## Trypanosoma brucei Tb927.11.13050 – calmodulin

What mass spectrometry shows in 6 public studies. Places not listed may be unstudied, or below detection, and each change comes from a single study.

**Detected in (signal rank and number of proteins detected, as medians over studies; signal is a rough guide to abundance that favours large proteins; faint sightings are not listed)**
- bloodstream form | no. 34 of 3900 (1 study)
- cultured cells | no. 160 of 3600 (3 studies, 60 to 340)

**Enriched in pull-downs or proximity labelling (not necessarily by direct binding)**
- streptavidin pull-downs of biotinylated proteins from Trypanosoma brucei bloodstream-form cells | PABP1-TurboID pull-down vs untagged wild-type control | quantified only in PABP1 bait (n=3)
- streptavidin pull-downs from procyclic Trypanosoma brucei cells | ALPH1-TurboID (endogenous) vs parental cells without TurboID | quantified only in ALPH1 endogenous (n=2)